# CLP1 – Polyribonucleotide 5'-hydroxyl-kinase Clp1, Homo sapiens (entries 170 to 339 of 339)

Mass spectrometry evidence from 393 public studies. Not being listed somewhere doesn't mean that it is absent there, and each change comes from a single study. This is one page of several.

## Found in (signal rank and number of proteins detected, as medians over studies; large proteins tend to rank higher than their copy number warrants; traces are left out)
  peripheral blood leukemia cells  rank 3500 of 5600 (2 studies, 3400 to 3600)
  BT-549 cells  rank 4100 of 7500 (1 study)
  MEL202 R625G-DEG cells  rank 4200 of 7900 (1 study)
  memory T cells  rank 3500 of 5500 (1 study)
  NCI-H929 cells  rank 4400 of 8500 (1 study)
  HUVEC  rank 4500 of 8900 (2 studies, 4400 to 4600)
  SK-MEL-28 cells  rank 5000 of 11000 (1 study)
  bone marrow mesenchymal stem cells  rank 4000 of 7100 (1 study)
  pleura  rank 3600 of 5500 (1 study)
  SIG-M5 cells  rank 3700 of 5800 (1 study)
  skin fibroblasts  rank 4100 of 7300 (2 studies, 3200 to 5000)
  pancreas  rank 3800 of 6300 (2 studies, 3500 to 4200)
  KURAMOCHI cells  rank 3500 of 5100 (1 study)
  CD4+ CAR-T cells  rank 3500 of 5100 (1 study)
  ME-1 cells  rank 3700 of 5800 (1 study)
  blood neutrophils  rank 3500 of 5000 (1 study)
  T47D cells  rank 3900 of 6400 (2 studies, 3200 to 4600)
  HEL92.1.7 cells  rank 3700 of 5800 (1 study)
  HEK293T cells (Homo sapiens with Severe acute respiratory syndrome coronavirus 2)  rank 3500 of 5200 (1 study)
  A549 cells (Homo sapiens with Human adenovirus C serotype 5)  rank 3700 of 5600 (1 study)
  stem cell-derived cerebral organoids  rank 3700 of 5600 (1 study)
  HFFF-TERT fibroblasts (Homo sapiens with Human betaherpesvirus 5)  rank 4100 of 7000 (2 studies, 3300 to 4900)
  LPS141 cells  rank 4000 of 6600 (1 study)
  MDA-MB-231 cells  rank 4300 of 7700 (7 studies, 3000 to 6100)
  pelvis  rank 3600 of 5400 (1 study)
  Hep3B2.1-7 cells  rank 4000 of 6600 (1 study)
  SNU-C5 cells (Homo sapiens with Escherichia coli)  rank 4800 of 9100 (1 study)
  RKO cells  rank 4100 of 6600 (4 studies, 3300 to 4900)
  HaCaT cells  rank 4600 of 8400 (3 studies, 4000 to 4800)
  T-ALL cells  rank 4300 of 7500 (1 study)
  glioma stem cells  rank 4200 of 7000 (1 study)
  brain endothelial cells  rank 4700 of 8500 (1 study)
  SNU-C5 cells  rank 4500 of 8000 (1 study)
  iPSC-derived cardiac cells  rank 4200 of 6800 (1 study)
  iPSC-derived neurons  rank 4600 of 8100 (3 studies, 3000 to 5600)
  skin organoid epidermis  rank 4300 of 7100 (1 study)
  cancer-associated fibroblasts  rank 4200 of 6700 (2 studies, 3900 to 4500)
  EBC-1 cells  rank 4300 of 7100 (1 study)
  ARPE-19 cells  rank 4200 of 6600 (2 studies, 2900 to 5500)
  aortic endothelial cells  rank 4800 of 8600 (1 study)
  NCI-H2030 cells  rank 4100 of 6200 (1 study)
  HT-1080 cells  rank 4700 of 8200 (1 study)
  SW1990 cells  rank 4400 of 7000 (1 study)
  GSC456 glioblastoma stem cells  rank 4400 of 7000 (1 study)
  SET-2 cells  rank 4000 of 5900 (1 study)
  kidney endothelial cells  rank 4800 of 8500 (1 study)
  NCI-H1568 cells  rank 4400 of 7200 (1 study)
  iPSC-derived midbrain progenitor cells  rank 4300 of 6700 (1 study)
  EOL-1 cells  rank 4000 of 5900 (1 study)
  Calu-3 cells  rank 4600 of 7400 (2 studies, 4200 to 4900)
  EGI-1 cells  rank 4000 of 5800 (1 study)
  lung endothelial cells  rank 4900 of 8500 (1 study)
  induced hepatocytes  rank 4100 of 5900 (1 study)
  KG-1 cells  rank 4100 of 6000 (1 study)
  LS1034 cells  rank 4700 of 7900 (1 study)
  ovarian tumor  rank 4800 of 8100 (2 studies, 4700 to 4900)
  PLB-985 cells  rank 4100 of 5900 (1 study)
  KG-1a cells  rank 4100 of 6000 (1 study)
  liver sinusoidal endothelial cells  rank 4400 of 6800 (1 study)
  PEO1 cells  rank 4300 of 6300 (1 study)
  jejunal enteroids  rank 4400 of 6700 (1 study)
  NB4 cells  rank 4200 of 6000 (1 study)
  OCI-AML2 cells  rank 4200 of 6100 (1 study)
  SU.86.86 cells  rank 4800 of 7900 (1 study)
  N/TERT-1 keratinocytes  rank 4500 of 6900 (1 study)
  colorectal tumor  rank 4900 of 8000 (2 studies, 4200 to 5600)
  MD55A3 cells  rank 4800 of 7700 (1 study)
  SNU-423 cells  rank 4400 of 6600 (1 study)
  tumor  rank 4300 of 6200 (1 study)
  HaCaT cells (Homo sapiens with Human alphaherpesvirus 1)  rank 4400 of 6600 (1 study)
  VCaP cells  rank 4600 of 7100 (1 study)
  LNCaP AI cells  rank 4500 of 6700 (1 study)
  osteoblasts  rank 4600 of 7100 (1 study)
  Caco-2 cells (Homo sapiens with Severe acute respiratory syndrome coronavirus 2)  rank 4800 of 7400 (1 study)
  HFFF-TERT fibroblasts (Homo sapiens with human cytomegalovirus)  rank 4700 of 7300 (1 study)
  Calu-3 cells (Homo sapiens with Severe acute respiratory syndrome coronavirus 2)  rank 4800 of 7500 (2 studies, 4500 to 5100)
  OVCAR-8 cells  rank 4500 of 6600 (1 study)
  foreskin fibroblasts  rank 5300 of 9000 (1 study)
  TT cells  rank 5000 of 8100 (1 study)
  NALM-6 cells  rank 5100 of 8100 (1 study)
  HMC3 cells  rank 5100 of 8100 (2 studies, 4600 to 5500)
  WM239A cells  rank 4800 of 7200 (1 study)
  metastatic pancreatic ductal adenocarcinoma tumor  rank 4800 of 7000 (1 study)
  OV231 cells  rank 5000 of 7200 (1 study)
  liver endothelial cells  rank 5400 of 8400 (1 study)
  cardiac endothelial cells  rank 5400 of 8400 (1 study)
  lung  rank 5800 of 9800 (2 studies, 5500 to 6100)
  cerebral organoids  rank 5300 of 7800 (1 study)
  cholangiocytes  rank 5200 of 7500 (1 study)
  RC-K8 cells  rank 5300 of 7800 (1 study)
  A-498 cells  rank 5200 of 7400 (1 study)
  blood outgrowth endothelial cells  rank 5600 of 8300 (1 study)
  HMy2.C1R cells  rank 5400 of 7700 (1 study)
  iPSC-derived macrophages  rank 5900 of 9100 (1 study)
  COR-L24 cells  rank 5700 of 8500 (1 study)

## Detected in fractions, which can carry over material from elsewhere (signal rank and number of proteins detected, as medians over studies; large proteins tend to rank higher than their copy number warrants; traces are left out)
  MCF-12F cells, mitochondria  rank 350 of 2100 (1 study)
  HEK293F cells, nucleus  rank 1200 of 5100 (1 study)
  BLaER1 cells, chromatin  rank 1100 of 4800 (1 study)

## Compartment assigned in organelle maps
  nucleus  NCI-H1568 cells, NCI-H1975 cells, NCI-H2009 cells, NCI-H727 cells, Flp-In 293 cells, liver, SGBS adipocytes

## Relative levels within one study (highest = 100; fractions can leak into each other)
  KYSE-270 cells 100, SU.86.86 cells 58, TT cells 57, COR-L24 cells 45
  Huh7 cells 100, Hep3B cells 93, PLC/PRF/5 cells 76, HLE cells 74, down to SNU-387 cells 32
  A2780 cells 100, NIH:OVCAR-3 cells 78, ES-2 cells 68, JHOC-5 cells 67, down to KURAMOCHI cells 36

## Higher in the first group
  NS1 G184R vs NS1 G184 virus (dsRNA-binding mutant, F103/M106 background), in human A549 cells: 2.1x (n=6)
  influenza A virus infection (18 h) vs mock, in human A549 cells: 1.7x (n=3)
  orthochromatic stage vs polychromatophilic stage, in FACS-sorted erythroid cells from in vitro differentiation of human CD34+ hematopoietic stem and progenitor cells: 1.7x (n=4)
  MG132 vs DMSO in cysteine-free medium, in human HEK293T cells: quantified only in MG132 cys-free (n=4)
  iPSC 201B7 vs parental dermal fibroblasts, in human induced pluripotent stem cells 201B7 vs human dermal fibroblasts HDF1388 in culture: 4.1x (n=3)
  chronic BRAF-inhibitor resistant vs parental, both DMSO-treated, in human K029A melanoma cells: 1.5x (n=3)
  MALAT1 knockdown vs negative control, in human LM3 hepatocellular carcinoma cells: quantified only in MALAT1 knockdown (n=3)
  lung tumor vs normal tumor-adjacent tissue, in lung tissue of non-small cell lung cancer patients: 1.5x (n=25)
  10 µM TBBPS vs DMSO (8 days), in in vitro differentiated human SGBS adipocytes: 1.5x (n=4)
  VZV infection (48 h) vs uninfected, in human SK-N-BE2 neuroblastoma cells: 1.6x (n=12)
  chronic vs acute stimulation at day 6, in in vitro stimulated primary human T cells: 12x (n=3)

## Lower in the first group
  chronic heat stress 39 °C for 4 days vs 37 °C, Hsp90β knockout, in human HEK293T cells: 1.6x (n=3)
  DMAG-17 (3 days) vs untreated, in proliferative early-passage human IMR90 lung fibroblasts: 1.7x (n=3)
  induced hepatocytes vs iPSCs, both control, in induced hepatocytes differentiated from human iPSCs in culture vs human induced pluripotent stem cells: 2.2x (n=5)
  day 2 vs day 0 of neuronal differentiation, in H9 human embryonic stem cells differentiating into induced neurons by NGN2 induction: 1.4x (n=2)
  day 4 vs day 0 of neuronal differentiation, in H9 human embryonic stem cells differentiating into induced neurons by NGN2 induction: 1.5x (n=2)
  day 6 vs day 0 of neuronal differentiation, in H9 human embryonic stem cells differentiating into induced neurons by NGN2 induction: 1.4x (n=2)
  day 8 vs day 0 of neuronal differentiation, in H9 human embryonic stem cells differentiating into induced neurons by NGN2 induction: 1.6x (n=2); this study has 2 more such comparisons
  day 7 of neuronal induction vs undifferentiated iPSCs, in human iPSC-derived cells carrying doxycycline-inducible NGN2, cultured feeder-free: 2x (n=3)
  day 14 of neuronal induction vs undifferentiated iPSCs, in human iPSC-derived cells carrying doxycycline-inducible NGN2, cultured feeder-free: 1.9x (n=3)
  iPSC-derived endothelial cells (day 21) vs undifferentiated iPSCs, in human iPSC-derived endothelial cells vs human induced pluripotent stem cells: 4x (n=3)
  day 17 of differentiation vs day 0, in human induced pluripotent stem cells differentiated into keratinocytes in culture: 1.7x (n=5)
  day 7 of neuronal differentiation vs undifferentiated iPSCs, in human KOLF2.1J iPSCs differentiated into neurons in culture: 1.7x (n=5)
  day 10 of neuronal differentiation vs undifferentiated iPSCs, in human KOLF2.1J iPSCs differentiated into neurons in culture: 1.7x (n=5)
  day 14 of neuronal differentiation vs undifferentiated iPSCs, in human KOLF2.1J iPSCs differentiated into neurons in culture: 2.2x (n=5)
  day 21 of neuronal differentiation vs undifferentiated iPSCs, in human KOLF2.1J iPSCs differentiated into neurons in culture: 2.1x (n=5)
  day 28 of neuronal differentiation vs undifferentiated iPSCs, in human KOLF2.1J iPSCs differentiated into neurons in culture: 3.1x (n=5)
  day 1 vs day 0 of doxycycline-induced NGN3 differentiation, in human NGN3-inducible iPSC-derived neurons (NGN3m line) differentiated in culture: 1.6x (n=3)
  day 3 vs day 0 of doxycycline-induced NGN3 differentiation, in human NGN3-inducible iPSC-derived neurons (NGN3m line) differentiated in culture: 1.8x (n=3)
  day 5 vs day 0 of doxycycline-induced NGN3 differentiation, in human NGN3-inducible iPSC-derived neurons (NGN3m line) differentiated in culture: 2.4x (n=3)
  day 11 of differentiation vs day 0 iPSCs, in human Ff-I01 iPSCs differentiated into hepatocyte-like cells in 2D culture: 1.3x (n=3)
  day 13 of differentiation vs day 0 iPSCs, in human Ff-I01 iPSCs differentiated into hepatocyte-like cells in 2D culture: 1.7x (n=3)
  day 17 of differentiation vs day 0 iPSCs, in human Ff-I01 iPSCs differentiated into hepatocyte-like cells in 2D culture: 2.7x (n=2)
  day 21 of differentiation vs day 0 iPSCs, in human Ff-I01 iPSCs differentiated into hepatocyte-like cells in 2D culture: 3.3x (n=3)
  apical-out suspension culture vs Matrigel culture, both in differentiation medium for 6 days, in human jejunal enteroids derived from adult stem cells: 2.9x (n=4)
  heat shock (0 h recovery) vs mock shock, in NP-40-soluble proteins of human K562 cells: 1.9x (n=3)
  heat shock (1 h recovery) vs mock shock, in NP-40-soluble proteins of human K562 cells: 1.6x (n=3)
  heat shock (2 h recovery) vs mock shock, in NP-40-soluble proteins of human K562 cells: 1.6x (n=3)
  day 15 of differentiation vs day 0, wild type, in human LUHMES cells differentiated towards neurons in culture: 1.6x (n=3)
  classical Hodgkin lymphoma cells vs germinal centre B cells, in laser-microdissected cells from FFPE lymph node tissue of a patient with composite lymphoma: quantified only in Germinal centre (n=4, technical repeats)
  palbociclib (7 days) vs DMSO, in serum-containing medium, in human MDA-MB-231 breast cancer cells: 1.5x (n=2)
  palbociclib (7 days) vs DMSO, serum-free medium for the last 24 h, in human MDA-MB-231 breast cancer cells: 1.4x (n=3)
  day 3 vs day 0 of neuronal induction, 2D culture, in human ReNcell neural stem cells differentiated into neurons: 1.7x (n=2)
  day 8 vs day 0 of neuronal induction, 2D culture, in human ReNcell neural stem cells differentiated into neurons: 2.2x (n=2)
  day 18 vs day 0 of neuronal induction, 2D culture, in human ReNcell neural stem cells differentiated into neurons: 2.2x (n=2)
  retinoic acid in 10% FBS for 6 days vs undifferentiated, in human SH-SY5Y neuroblastoma cells: 1.5x (n=3)
  temozolomide for 6 days vs untreated, in human U251 glioblastoma cells under continuous temozolomide treatment: 1.7x (n=5)
  aging vs control, in human WI-38 fibroblast cells: 1.6x

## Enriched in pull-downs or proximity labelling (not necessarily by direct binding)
  anti-FLAG (FLAG-TCF7L1) pull-down vs IgG control, in chromatin immunoprecipitates from doxycycline-induced human H9-TCF7L1 embryonic stem cells: quantified only in FLAG-TCF7L1 (n=3)
  AMP-Rlig1 pull-down vs bead control, unstressed cells, in pull-downs with recombinant AMP-Rlig1 from lysates of human HEK293 Rlig1-knockout cells vs pull-downs with beads alone from lysates of human HEK293 Rlig1-knockout cells: 7x (n=3)
  AMP-Rlig1 pull-down vs bead control, menadione-treated cells, in pull-downs with recombinant AMP-Rlig1 from lysates of human HEK293 Rlig1-knockout cells vs pull-downs with beads alone from lysates of human HEK293 Rlig1-knockout cells: 8.4x (n=3)
  BirA*-LSD1 pull-down vs BirA*-NLS, in streptavidin pull-downs from human HEK293T cells transiently expressing BirA* fusion proteins: 2.4x (n=3)
  BirA*-CoREST1 pull-down vs BirA*-NLS, in streptavidin pull-downs from human HEK293T cells transiently expressing BirA* fusion proteins: 2.8x (n=3)
  lysosomal APEX2 (LAMP1) vs cytosolic APEX2 (NES), in streptavidin pull-downs of APEX2-biotinylated proteins from human HEK293T cells: 3.3x (n=3)
  5' triphosphate ssRNA vs 5' hydroxyl ssRNA, in nucleic acid affinity pull-downs from lysates of human THP-1 cells: quantified only in ssRNA-PPP (n=3)
  anti-SUMO2/3 IP vs control IgG IP, in wild-type cells, in immunoprecipitates from human U2OS cells: quantified only in WT SUMO2/3 IP (n=3)
  anti-SUMO2/3 IP vs control IgG IP, in SENP3 knockout cells, in immunoprecipitates from human U2OS cells: quantified only in KO SUMO2/3 IP (n=3)

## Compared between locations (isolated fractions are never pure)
  primary adipocytes vs stromal vascular fraction, in Homo sapiens: 3.3x lower (n=7)
  cancer-associated fibroblasts vs cancer cell lines, in Homo sapiens: 1.8x lower (n=3)
  nucleus vs cytosol, resting cells, in Homo sapiens CD4+ T cells: 2.3x higher (n=3)
  foreskin fibroblasts vs HS980 embryonic stem cells, in Homo sapiens: 1.4x lower (n=3)
  nuclear fraction vs cytoplasmic fraction, in Homo sapiens HEK293F cells: 6.1x higher (n=4)
  HUVECs vs iPSCs, in Homo sapiens: 3.5x lower (n=3)
  KURAMOCHI vs NIHOVCAR3 cells, in Homo sapiens: 2.2x lower (n=6)
  KURAMOCHI vs CAOV3 cells, in Homo sapiens: 1.5x lower (n=6)
  skull vs pelvis, in Homo sapiens: 1.9x lower (n=15)
  whole adipose tissue vs stromal vascular fraction, in Homo sapiens: 2.7x lower (n=7)